Homo sapiens TMEM54 Transmembrane protein 54

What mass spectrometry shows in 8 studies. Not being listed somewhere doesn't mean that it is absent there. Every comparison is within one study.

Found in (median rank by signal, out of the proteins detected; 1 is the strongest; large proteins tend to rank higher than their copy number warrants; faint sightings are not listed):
- COR-L24 cells: rank 5100 of 8500 (1 study)
- HT-29 cells: rank 5600 of 9400 (2 studies, 5300 to 5900)

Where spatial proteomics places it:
- mitochondrion (UniProt gives membrane): NCI-H2009 cells

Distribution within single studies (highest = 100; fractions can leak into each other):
- HCC1569 cells 100, HCC70 cells 87, MCF7 cells 78, HCC1954 cells 73, down to HCC1937 cells 53

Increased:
- human HT-29 colorectal adenocarcinoma cells | 50 µM mitragynine (24 h) vs DMSO vehicle | 1.6× (n=5)
- human OCI-Ly8 diffuse large B cell lymphoma cells | DOT1L inhibitor plus EZH2 inhibitor vs DMSO | quantified only in Combination (n=4)

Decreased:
- extracellular vesicles isolated from the interstitium of human colon tissue | colon tumour vs non-tumour mucosa | 2.3× (n=10)